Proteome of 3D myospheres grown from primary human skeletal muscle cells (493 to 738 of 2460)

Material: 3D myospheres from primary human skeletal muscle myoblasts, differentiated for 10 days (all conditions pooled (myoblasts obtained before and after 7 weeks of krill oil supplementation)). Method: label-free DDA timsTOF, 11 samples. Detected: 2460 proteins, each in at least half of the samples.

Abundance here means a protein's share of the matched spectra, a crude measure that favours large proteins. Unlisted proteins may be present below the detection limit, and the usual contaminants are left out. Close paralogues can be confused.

WARS1 (Tryptophan--tRNA ligase, cytoplasmic) [P23381]: 580 ppm; AKR1A1 (Aldo-keto reductase family 1 member A1) [P14550]: 580 ppm; RTRAF (RNA transcription, translation and transport factor protein) [Q9Y224]: 580 ppm; PSMC1 (26S proteasome regulatory subunit 4) [P62191]: 570 ppm; SCCPDH (Saccharopine dehydrogenase-like oxidoreductase) [Q8NBX0]: 570 ppm; NSDHL (Sterol-4-alpha-carboxylate 3-dehydrogenase, decarboxylating) [Q15738]: 570 ppm; EIF2S1 (Eukaryotic translation initiation factor 2 subunit 1) [P05198]: 570 ppm; ATP5PB (ATP synthase peripheral stalk subunit b, mitochondrial) [P24539]: 570 ppm; PFN1 (Profilin-1) [P07737]: 570 ppm; HSD17B12 (Very-long-chain 3-oxoacyl-CoA reductase) [Q53GQ0]: 570 ppm; HNRNPC (Heterogeneous nuclear ribonucleoproteins C1/C2) [P07910]: 570 ppm; CAPNS1 (Calpain small subunit 1) [P04632]: 570 ppm; EMILIN2 (EMILIN-2) [Q9BXX0]: 570 ppm, seen in 9 of 11; IDH2 (Isocitrate dehydrogenase [NADP], mitochondrial) [P48735]: 570 ppm; PMPCB (Mitochondrial-processing peptidase subunit beta) [O75439]: 560 ppm; ITGB5 (Integrin beta-5) [P18084]: 560 ppm; ERP44 (Endoplasmic reticulum resident protein 44) [Q9BS26]: 560 ppm; GALNT2 (Polypeptide N-acetylgalactosaminyltransferase 2) [Q10471]: 560 ppm, seen in 10 of 11; RTN4 (Reticulon-4) [Q9NQC3]: 560 ppm; EIF2S3 (Eukaryotic translation initiation factor 2 subunit 3) [P41091]: 560 ppm; MTHFD1 (C-1-tetrahydrofolate synthase, cytoplasmic) [P11586]: 560 ppm.
CAV1 (Caveolin-1) [Q03135]: 560 ppm; PSMB4 (Proteasome subunit beta type-4) [P28070]: 560 ppm; MCCC2 (Methylcrotonoyl-CoA carboxylase beta chain, mitochondrial) [Q9HCC0]: 560 ppm; COL1A2 (Collagen alpha-2(I) chain) [P08123]: 550 ppm; TWF2 (Twinfilin-2) [Q6IBS0]: 550 ppm; HADH (Hydroxyacyl-coenzyme A dehydrogenase, mitochondrial) [Q16836]: 550 ppm; EIF3B (Eukaryotic translation initiation factor 3 subunit B) [P55884]: 550 ppm; MMUT (Methylmalonyl-CoA mutase, mitochondrial) [P22033]: 550 ppm; ARHGAP1 (Rho GTPase-activating protein 1) [Q07960]: 550 ppm; SEC24C (Protein transport protein Sec24C) [P53992]: 550 ppm; NIT2 (Omega-amidase NIT2) [Q9NQR4]: 550 ppm; AP3B1 (AP-3 complex subunit beta-1) [O00203]: 550 ppm; ACADM (Medium-chain specific acyl-CoA dehydrogenase, mitochondrial) [P11310]: 550 ppm; NUP93 (Nuclear pore complex protein Nup93) [Q8N1F7]: 550 ppm; TXN (Thioredoxin) [P10599]: 550 ppm; PA2G4 (Proliferation-associated protein 2G4) [Q9UQ80]: 550 ppm; ANXA7 (Annexin A7) [P20073]: 550 ppm; TPM2 (Tropomyosin beta chain) [P07951]: 550 ppm; USP5 (Ubiquitin carboxyl-terminal hydrolase 5) [P45974]: 550 ppm; KYNU (Kynureninase) [Q16719]: 550 ppm, seen in 10 of 11; PRKCSH (Glucosidase 2 subunit beta) [P14314]: 550 ppm.
SARS1 (Serine--tRNA ligase, cytoplasmic) [P49591]: 550 ppm; GSTP1 (Glutathione S-transferase P) [P09211]: 540 ppm; LSS (Lanosterol synthase) [P48449]: 540 ppm; MDH1 (Malate dehydrogenase, cytoplasmic) [P40925]: 540 ppm; NAGK (N-acetyl-D-glucosamine kinase) [Q9UJ70]: 540 ppm; HSPH1 (Heat shock protein 105 kDa) [Q92598]: 540 ppm; AK3 (GTP:AMP phosphotransferase AK3, mitochondrial) [Q9UIJ7]: 540 ppm; SSB (Lupus La protein) [P05455]: 540 ppm; ATP6V0A1 (V-type proton ATPase 116 kDa subunit a 1) [Q93050]: 540 ppm; HNRNPD (Heterogeneous nuclear ribonucleoprotein D0) [Q14103]: 540 ppm; CTNNA1 (Catenin alpha-1) [P35221]: 530 ppm; RAN (GTP-binding nuclear protein Ran) [P62826]: 530 ppm; ALCAM (CD166 antigen) [Q13740]: 530 ppm; MRC2 (C-type mannose receptor 2) [Q9UBG0]: 530 ppm; CCDC47 (PAT complex subunit CCDC47) [Q96A33]: 530 ppm; EIF4A3 (Eukaryotic initiation factor 4A-III) [P38919]: 530 ppm; CTSK (Cathepsin K) [P43235]: 530 ppm; CAPN1 (Calpain-1 catalytic subunit) [P07384]: 530 ppm; SEPTIN11 (Septin-11) [Q9NVA2]: 530 ppm; IGF2BP2 (Insulin-like growth factor 2 mRNA-binding protein 2) [Q9Y6M1]: 530 ppm; ACOT2/ACOT1 (Acyl-coenzyme A thioesterase 2, mitochondrial) [P49753]: 530 ppm.
RPS8 (Small ribosomal subunit protein eS8) [P62241]: 530 ppm; NID2 (Nidogen-2) [Q14112]: 520 ppm, seen in 10 of 11; ISOC2 (Isochorismatase domain-containing protein 2) [Q96AB3]: 520 ppm; RPS14 (Small ribosomal subunit protein uS11) [P62263]: 520 ppm; GFPT2 (Glutamine--fructose-6-phosphate aminotransferase [isomerizing] 2) [O94808]: 520 ppm; CTSC (Dipeptidyl peptidase 1) [P53634]: 520 ppm; ACAA1 (3-ketoacyl-CoA thiolase, peroxisomal) [P09110]: 520 ppm; RNPEP (Aminopeptidase B) [Q9H4A4]: 520 ppm; UCHL1 (Ubiquitin carboxyl-terminal hydrolase isozyme L1) [P09936]: 520 ppm; DDX21 (Nucleolar RNA helicase 2) [Q9NR30]: 520 ppm; FAHD1 (Oxaloacetate tautomerase FAHD1, mitochondrial) [Q6P587]: 520 ppm; CRAT (Carnitine O-acetyltransferase) [P43155]: 520 ppm; ERP29 (Endoplasmic reticulum resident protein 29) [P30040]: 510 ppm; ACAD9 (Complex I assembly factor ACAD9, mitochondrial) [Q9H845]: 510 ppm; SFPQ (Splicing factor, proline- and glutamine-rich) [P23246]: 510 ppm; RCN1 (Reticulocalbin-1) [Q15293]: 510 ppm; ITPR3 (Inositol 1,4,5-trisphosphate-gated calcium channel ITPR3) [Q14573]: 510 ppm; AHNAK2 (Protein AHNAK2) [Q8IVF2]: 510 ppm, seen in 9 of 11; CPNE3 (Copine-3) [O75131]: 510 ppm; TOR1AIP1 (Torsin-1A-interacting protein 1) [Q5JTV8]: 510 ppm; ARPC2 (Actin-related protein 2/3 complex subunit 2) [O15144]: 510 ppm.
OPA1 (Dynamin-like GTPase OPA1, mitochondrial) [O60313]: 510 ppm; SEC63 (Translocation protein SEC63 homolog) [Q9UGP8]: 510 ppm; SLC25A13 (Electrogenic aspartate/glutamate antiporter SLC25A13, mitochondrial) [Q9UJS0]: 510 ppm; ADD1 (Alpha-adducin) [P35611]: 510 ppm; PSMD11 (26S proteasome non-ATPase regulatory subunit 11) [O00231]: 500 ppm; G3BP1 (Ras GTPase-activating protein-binding protein 1) [Q13283]: 500 ppm; BANF1 (Barrier-to-autointegration factor) [O75531]: 500 ppm; ATP2B1 (Plasma membrane calcium-transporting ATPase 1) [P20020]: 500 ppm; NUCB1 (Nucleobindin-1) [Q02818]: 500 ppm; SF3B1 (Splicing factor 3B subunit 1) [O75533]: 500 ppm; CD109 (CD109 antigen) [Q6YHK3]: 490 ppm; RPS5 (Small ribosomal subunit protein uS7) [P46782]: 490 ppm; EPB41L3 (Band 4.1-like protein 3) [Q9Y2J2]: 490 ppm; DLD (Dihydrolipoyl dehydrogenase, mitochondrial) [P09622]: 490 ppm; ERLIN1 (Erlin-1) [O75477]: 490 ppm, seen in 10 of 11; EIF3CL (Eukaryotic translation initiation factor 3 subunit C-like protein) [B5ME19]: 490 ppm; OCIAD1 (OCIA domain-containing protein 1) [Q9NX40]: 490 ppm; PTGFRN (Prostaglandin F2 receptor negative regulator) [Q9P2B2]: 490 ppm; SNRPD2 (Small nuclear ribonucleoprotein Sm D2) [P62316]: 490 ppm; NAGLU (Alpha-N-acetylglucosaminidase) [P54802]: 490 ppm; AFG3L2 (Mitochondrial inner membrane m-AAA protease component AFG3L2) [Q9Y4W6]: 480 ppm.
RPS12 (Small ribosomal subunit protein eS12) [P25398]: 480 ppm; CRYZ (Quinone oxidoreductase) [Q08257]: 480 ppm; UPF1 (Regulator of nonsense transcripts 1) [Q92900]: 480 ppm; RSL1D1 (Ribosomal L1 domain-containing protein 1) [O76021]: 480 ppm; H2BC11 (Histone H2B type 1-J) [P06899]: 480 ppm; ICAM1 (Intercellular adhesion molecule 1) [P05362]: 480 ppm; ATP5PF (ATP synthase peripheral stalk subunit F6, mitochondrial) [P18859]: 480 ppm; TIMP1 (Metalloproteinase inhibitor 1) [P01033]: 480 ppm; DNM2 (Dynamin-2) [P50570]: 480 ppm; C1QBP (Complement component 1 Q subcomponent-binding protein, mitochondrial) [Q07021]: 480 ppm; CD81 (CD81 antigen) [P60033]: 480 ppm; DYNC1I2 (Cytoplasmic dynein 1 intermediate chain 2) [Q13409]: 470 ppm; LGALS1 (Galectin-1) [P09382]: 470 ppm; TMED7 (Transmembrane emp24 domain-containing protein 7) [Q9Y3B3]: 470 ppm; PCK2 (Phosphoenolpyruvate carboxykinase [GTP], mitochondrial) [Q16822]: 470 ppm, seen in 9 of 11; YARS1 (Tyrosine--tRNA ligase, cytoplasmic) [P54577]: 470 ppm; TUBA1C (Tubulin alpha-1C chain) [Q9BQE3]: 470 ppm; CPQ (Carboxypeptidase Q) [Q9Y646]: 470 ppm; TMSB4X (Thymosin beta-4) [P62328]: 470 ppm, seen in 10 of 11; YWHAQ (14-3-3 protein theta) [P27348]: 470 ppm; RPS6 (Small ribosomal subunit protein eS6) [P62753]: 470 ppm.
ATP13A1 (Endoplasmic reticulum transmembrane helix translocase) [Q9HD20]: 470 ppm; EIF5A (Eukaryotic translation initiation factor 5A-1) [P63241]: 460 ppm; ITGA5 (Integrin alpha-5) [P08648]: 460 ppm; SLC25A1 (Tricarboxylate transport protein, mitochondrial) [P53007]: 460 ppm; ARL8B (ADP-ribosylation factor-like protein 8B) [Q9NVJ2]: 460 ppm; ARL6IP5 (PRA1 family protein 3) [O75915]: 460 ppm; ADPGK (ADP-dependent glucokinase) [Q9BRR6]: 460 ppm; TUBB4B (Tubulin beta-4B chain) [P68371]: 460 ppm; COPS4 (COP9 signalosome complex subunit 4) [Q9BT78]: 460 ppm; U2AF2 (Splicing factor U2AF 65 kDa subunit) [P26368]: 460 ppm; SRPX2 (Sushi repeat-containing protein SRPX2) [O60687]: 460 ppm, seen in 10 of 11; RPS9 (Small ribosomal subunit protein uS4) [P46781]: 460 ppm; EIF4G1 (Eukaryotic translation initiation factor 4 gamma 1) [Q04637]: 460 ppm; ATP6V1E1 (V-type proton ATPase subunit E 1) [P36543]: 460 ppm; PSMA5 (Proteasome subunit alpha type-5) [P28066]: 460 ppm; LACTB (Serine beta-lactamase-like protein LACTB, mitochondrial) [P83111]: 460 ppm; CAD (Multifunctional protein CAD) [P27708]: 460 ppm; KARS1 (Lysine--tRNA ligase) [Q15046]: 460 ppm; EEF1B2 (Elongation factor 1-beta) [P24534]: 460 ppm; RPS7 (Small ribosomal subunit protein eS7) [P62081]: 460 ppm; TALDO1 (Transaldolase) [P37837]: 450 ppm.
RPL18A (Large ribosomal subunit protein eL20) [Q02543]: 450 ppm; VAPA (Vesicle-associated membrane protein-associated protein A) [Q9P0L0]: 450 ppm; RAD50 (DNA repair protein RAD50) [Q92878]: 450 ppm; CPT2 (Carnitine O-palmitoyltransferase 2, mitochondrial) [P23786]: 450 ppm; MAPK3 (Mitogen-activated protein kinase 3) [P27361]: 450 ppm; PC (Pyruvate carboxylase, mitochondrial) [P11498]: 450 ppm; SLC25A6 (ADP/ATP translocase 3) [P12236]: 450 ppm; PARP1 (Poly [ADP-ribose] polymerase 1) [P09874]: 450 ppm; EFEMP2 (EGF-containing fibulin-like extracellular matrix protein 2) [O95967]: 450 ppm; PLXNB2 (Plexin-B2) [O15031]: 450 ppm; PSMB1 (Proteasome subunit beta type-1) [P20618]: 450 ppm; MLEC (Malectin) [Q14165]: 450 ppm; UQCRFS1 (Cytochrome b-c1 complex subunit Rieske, mitochondrial) [P47985]: 450 ppm; HMGCL (Hydroxymethylglutaryl-CoA lyase, mitochondrial) [P35914]: 450 ppm; ATP6V1G1 (V-type proton ATPase subunit G 1) [O75348]: 450 ppm; CD44 (CD44 antigen) [P16070]: 450 ppm; UFL1 (E3 UFM1-protein ligase 1) [O94874]: 440 ppm; ARPC1B (Actin-related protein 2/3 complex subunit 1B) [O15143]: 440 ppm; XPO1 (Exportin-1) [O14980]: 440 ppm; ACOT13 (Acyl-coenzyme A thioesterase 13) [Q9NPJ3]: 440 ppm; AP3D1 (AP-3 complex subunit delta-1) [O14617]: 440 ppm.
ETFB (Electron transfer flavoprotein subunit beta) [P38117]: 440 ppm; AARS1 (Alanine--tRNA ligase, cytoplasmic) [P49588]: 440 ppm; PEBP1 (Phosphatidylethanolamine-binding protein 1) [P30086]: 440 ppm; ESYT2 (Extended synaptotagmin-2) [A0FGR8]: 440 ppm; EIF3L (Eukaryotic translation initiation factor 3 subunit L) [Q9Y262]: 440 ppm; PSMD4 (26S proteasome non-ATPase regulatory subunit 4) [P55036]: 440 ppm; CTNND1 (Catenin delta-1) [O60716]: 440 ppm; CPOX (Oxygen-dependent coproporphyrinogen-III oxidase, mitochondrial) [P36551]: 440 ppm, seen in 10 of 11; ETFDH (Electron transfer flavoprotein-ubiquinone oxidoreductase, mitochondrial) [Q16134]: 440 ppm; CAPZA1 (F-actin-capping protein subunit alpha-1) [P52907]: 440 ppm; NID1 (Nidogen-1) [P14543]: 440 ppm, seen in 9 of 11; AHCYL1 (S-adenosylhomocysteine hydrolase-like protein 1) [O43865]: 440 ppm; ITGA2 (Integrin alpha-2) [P17301]: 440 ppm, seen in 10 of 11; CBX3 (Chromobox protein homolog 3) [Q13185]: 440 ppm; TXNRD1 (Thioredoxin reductase 1, cytoplasmic) [Q16881]: 430 ppm; RPL13 (Large ribosomal subunit protein eL13) [P26373]: 430 ppm; DSTN (Destrin) [P60981]: 430 ppm; PSMD7 (26S proteasome non-ATPase regulatory subunit 7) [P51665]: 430 ppm; FERMT2 (Fermitin family homolog 2) [Q96AC1]: 430 ppm, seen in 10 of 11; HSD17B11 (Estradiol 17-beta-dehydrogenase 11) [Q8NBQ5]: 430 ppm; PSMB5 (Proteasome subunit beta type-5) [P28074]: 430 ppm.
AKR1C3 (Aldo-keto reductase family 1 member C3) [P42330]: 430 ppm; SCFD1 (Sec1 family domain-containing protein 1) [Q8WVM8]: 430 ppm; COL1A1 (Collagen alpha-1(I) chain) [P02452]: 430 ppm; FDXR (NADPH:adrenodoxin oxidoreductase, mitochondrial) [P22570]: 430 ppm; DHX15 (ATP-dependent RNA helicase DHX15) [O43143]: 430 ppm; ARSA (Arylsulfatase A) [P15289]: 430 ppm; ESD (S-formylglutathione hydrolase) [P10768]: 430 ppm; YWHAB (14-3-3 protein beta/alpha) [P31946]: 430 ppm; RAB35 (Ras-related protein Rab-35) [Q15286]: 430 ppm; APRT (Adenine phosphoribosyltransferase) [P07741]: 430 ppm; EIF3F (Eukaryotic translation initiation factor 3 subunit F) [O00303]: 430 ppm; TIMM44 (Mitochondrial import inner membrane translocase subunit TIM44) [O43615]: 430 ppm; SRP68 (Signal recognition particle subunit SRP68) [Q9UHB9]: 430 ppm; TRIM25 (E3 ubiquitin/ISG15 ligase TRIM25) [Q14258]: 430 ppm; VPS26A (Vacuolar protein sorting-associated protein 26A) [O75436]: 420 ppm; MYO1D (Unconventional myosin-Id) [O94832]: 420 ppm, seen in 9 of 11; CPT1A (Carnitine O-palmitoyltransferase 1, liver isoform) [P50416]: 420 ppm; IDH3G (Isocitrate dehydrogenase [NAD] subunit gamma, mitochondrial) [P51553]: 420 ppm; HLA-A (HLA class I histocompatibility antigen, A alpha chain) [P04439]: 420 ppm; COX4I1 (Cytochrome c oxidase subunit 4 isoform 1, mitochondrial) [P13073]: 420 ppm; PRDX2 (Peroxiredoxin-2) [P32119]: 420 ppm.
FARSB (Phenylalanine--tRNA ligase beta subunit) [Q9NSD9]: 420 ppm; PEPD (Xaa-Pro dipeptidase) [P12955]: 420 ppm; DHRS7 (Dehydrogenase/reductase SDR family member 7) [Q9Y394]: 420 ppm; ECH1 (Delta(3,5)-Delta(2,4)-dienoyl-CoA isomerase, mitochondrial) [Q13011]: 420 ppm; FARSA (Phenylalanine--tRNA ligase alpha subunit) [Q9Y285]: 420 ppm; DNM1L (Dynamin-1-like protein) [O00429]: 420 ppm; SRSF1 (Serine/arginine-rich splicing factor 1) [Q07955]: 420 ppm; SAMHD1 (Deoxynucleoside triphosphate triphosphohydrolase SAMHD1) [Q9Y3Z3]: 410 ppm; SQSTM1 (Sequestosome-1) [Q13501]: 410 ppm; PARK7 (Parkinson disease protein 7) [Q99497]: 410 ppm; NARS1 (Asparagine--tRNA ligase, cytoplasmic) [O43776]: 410 ppm; PHGDH (D-3-phosphoglycerate dehydrogenase) [O43175]: 410 ppm; GRPEL1 (GrpE protein homolog 1, mitochondrial) [Q9HAV7]: 410 ppm; SSR4 (Translocon-associated protein subunit delta) [P51571]: 410 ppm; MTCH2 (Mitochondrial carrier homolog 2) [Q9Y6C9]: 410 ppm; NDUFA10 (NADH dehydrogenase [ubiquinone] 1 alpha subcomplex subunit 10, mitochondrial) [O95299]: 410 ppm; ENDOD1 (Endonuclease domain-containing 1 protein) [O94919]: 400 ppm; ANP32B (Acidic leucine-rich nuclear phosphoprotein 32 family member B) [Q92688]: 400 ppm; TTLL12 (Tubulin--tyrosine ligase-like protein 12) [Q14166]: 400 ppm; NUP160 (Nuclear pore complex protein Nup160) [Q12769]: 400 ppm; CMPK1 (UMP-CMP kinase) [P30085]: 400 ppm.
NONO (Non-POU domain-containing octamer-binding protein) [Q15233]: 400 ppm; ARPC4 (Actin-related protein 2/3 complex subunit 4) [P59998]: 400 ppm; WASHC5 (WASH complex subunit 5) [Q12768]: 400 ppm; NADK2 (NAD kinase 2, mitochondrial) [Q4G0N4]: 400 ppm; PCBP2 (Poly(rC)-binding protein 2) [Q15366]: 400 ppm; PRDX3 (Thioredoxin-dependent peroxide reductase, mitochondrial) [P30048]: 400 ppm; FKBP5 (Peptidyl-prolyl cis-trans isomerase FKBP5) [Q13451]: 400 ppm; CRYAB (Alpha-crystallin B chain) [P02511]: 400 ppm; MCCC1 (Methylcrotonoyl-CoA carboxylase subunit alpha, mitochondrial) [Q96RQ3]: 400 ppm; NME1 (Nucleoside diphosphate kinase A) [P15531]: 400 ppm; ETHE1 (Persulfide dioxygenase ETHE1, mitochondrial) [O95571]: 400 ppm; RAB1B (Ras-related protein Rab-1B) [Q9H0U4]: 400 ppm; EIF3H (Eukaryotic translation initiation factor 3 subunit H) [O15372]: 390 ppm; PIGS (GPI-anchor transamidase component PIGS) [Q96S52]: 390 ppm; WDFY1 (WD repeat and FYVE domain-containing protein 1) [Q8IWB7]: 390 ppm, seen in 10 of 11.